**hisF Imidazole glycerol phosphate synthase subunit HisF in Methanococcus maripaludis**

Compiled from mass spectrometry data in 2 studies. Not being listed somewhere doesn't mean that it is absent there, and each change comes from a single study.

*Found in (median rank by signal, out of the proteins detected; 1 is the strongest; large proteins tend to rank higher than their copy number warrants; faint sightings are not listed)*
* cultured cells | #540 of 1200 (2 studies, 480 to 590)
* cultured cells (Methanococcus maripaludis with Desulfovibrio vulgaris) | #1600 of 3000 (1 study)

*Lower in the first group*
* HR2 coculture sample 300 vs ancestral coculture [syntrophic coculture of Methanococcus maripaludis and Desulfovibrio vulgaris]: 2-fold (n=5)
* HR2 coculture sample 1000 vs ancestral coculture [syntrophic coculture of Methanococcus maripaludis and Desulfovibrio vulgaris]: 1.9-fold (n=5)